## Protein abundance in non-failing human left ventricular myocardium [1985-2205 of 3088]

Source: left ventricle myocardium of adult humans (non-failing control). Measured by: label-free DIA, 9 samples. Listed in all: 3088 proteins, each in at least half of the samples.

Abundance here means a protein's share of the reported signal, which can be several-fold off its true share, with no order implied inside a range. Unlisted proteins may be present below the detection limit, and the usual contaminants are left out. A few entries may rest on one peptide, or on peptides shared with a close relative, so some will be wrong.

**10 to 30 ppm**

  ABCB7
  ABCB8
  ABCE1
  ABCF1
  ABHD16A
  ACOX2
  ADSL
  AFG1L
  AFM
  AGO2/AGO1
  AHCYL1/AHCYL2
  AKAP1
  ANK1/ANK2/ANK3
  ANP32A
  ARMCX2
  ARMT1
  ART3
  ATP2B1/ATP2B4/ATP2B3
  ATP6V0A1
  ATP6V0D1
  B3GLCT
  BABAM2
  BAG6
  BBS1
  BDH2
  BOLA2
  C8A
  CAB39
  CARS2
  CCDC127
  CCS
  CDS2
  CHCHD6
  CHD7
  CHMP3
  CHMP4B
  CIDEC
  CLASP1
  CLASP2/CLASP1
  CMAS
  CNGB1
  CNN3
  COL4A2
  CORO6
  CPNE1
  CPOX
  CRP
  CSDE1
  CTBP2/CTBP1
  CUL4A
  CYBRD1
  CYGB
  DCAKD
  DCTN3
  DDX19B
  DHRS7
  DPH1
  DST
  DTYMK
  DUS2
  ECEL1
  ECSIT
  EHD3
  EIF2B3
  EIF3G
  EIF4E
  EPDR1
  FGF1
  FILIP1
  FN3KRP
  FNTA
  FRMD5
  FXR2
  FYCO1
  GALK1
  GALT
  GLB1
  GLIPR2
  GMPPA
  GNAO1
  GPD1
  HARS1
  HMGCS2
  HNRNPF
  HNRNPUL1
  HNRNPUL2
  HSPA12A
  HSPA12B
  HSPH1
  IGHM
  IGHV1-69
  IGKV1-6/IGKV1-39/IGKV1D-39
  KLHL31
  KMT2B
  LAMA5
  LEMD2
  LINGO1
  LRBA
  LSP1
  MAP2K3
  MAP3K9
  MAPK14
  MBNL1/MBNL3
  MDP1
  METAP2
  MRPL15
  MRPL18
  MRPL38
  MRPL39
  MRPL4
  MRPL47
  MRPL54
  MRPS5
  MRPS7
  MTCH1
  MTFP1
  MTOR
  MYBPC1
  NCDN
  NDUFAF7
  NENF
  NHERF2
  NLN
  NPLOC4
  NRAS/HRAS/KRAS
  NSF
  NT5C1A
  NTPCR
  NUCB1
  NUDC
  NUDT2
  NUDT9
  OSTC
  OTUD6B
  PACS1
  PAK1/PAK2
  PAM
  PARP1
  PAXX
  PBXIP1
  PHKA2
  PITPNA
  PKIG
  PLIN2
  PPP1R1A
  PRDX4
  PRKAB2
  PRKACB
  PRKDC
  PRKG1
  PRKRA
  PRMT5
  PTGIS
  PTRH2
  QKI
  RABGAP1L
  RALY
  RBM12
  RBM14
  RO60
  RPGRIP1
  RPS11
  RPS23
  RPS24
  RPS6KA3
  RRAS2
  S100A9
  SAA4
  SCRN2
  SCRN3
  SDR39U1
  SEC24B
  SERPINA7
  SERPINB9
  SF1
  SF3B1
  SF3B2
  SH3RF2
  SMS
  SNRPD1
  SNX6
  SORT1
  SP100/SP140L
  SPON1
  SRPRB
  SSB
  SSPN
  STK4/STK3
  STMN1
  STRN3
  STT3A
  STXBP3
  SULT1A3/SULT1A4
  SUN1
  SUN2
  SYNE2
  TAPBP
  TARS3/TARS1
  TBC1D15
  TBRG4
  TH
  TIMM22
  TNXB
  TP53I3
  TPD52L1
  TRAPPC3
  UACA
  UBA5
  UBE2D1/UBE2D4
  UBE2I
  UBE3A
  UBE4A
  UBQLN2
  UBR4
  UBXN1
  UQCC1
  VARS1
  VWA1
  WDR13
  YARS1
  ZFYVE19